## Pleurotus ostreatus Histone H2A (PLEOSDRAFT_1048577) [A0A067NA04]

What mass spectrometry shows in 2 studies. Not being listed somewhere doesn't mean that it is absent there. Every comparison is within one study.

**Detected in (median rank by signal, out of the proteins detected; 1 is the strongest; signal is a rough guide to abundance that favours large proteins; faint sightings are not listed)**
- cultured cells — no. 1100 of 3500 (2 studies, 1000 to 1200)

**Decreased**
- xylose only vs glucose only as carbon source — Pleurotus ostreatus mycelium grown in submerged culture — 1.5x (n=2)
- 30% glucose/70% xylose vs glucose only as carbon source — Pleurotus ostreatus mycelium grown in submerged culture — 1.6x (n=2)